# SNRP70 (Small nuclear ribonucleoprotein 70kDa polypeptide (RNP antigen), isoform CRA_b) in Homo sapiens

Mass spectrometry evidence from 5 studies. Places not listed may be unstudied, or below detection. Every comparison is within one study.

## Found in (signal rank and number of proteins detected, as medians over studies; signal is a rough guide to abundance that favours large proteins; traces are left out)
liver microtissues	no. 610 of 1300 (1 study)
hTERT-BJ-5ta fibroblasts	no. 840 of 2300 (1 study)
coronary artery smooth muscle cells	no. 1200 of 3600 (2 studies, 1200 to 1300)

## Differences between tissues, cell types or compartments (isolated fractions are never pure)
blood vessels vs alveoli, in laser-microdissected formalin-fixed paraffin-embedded lung sections from people with idiopathic pulmonary fibrosis: 3× higher (n=3)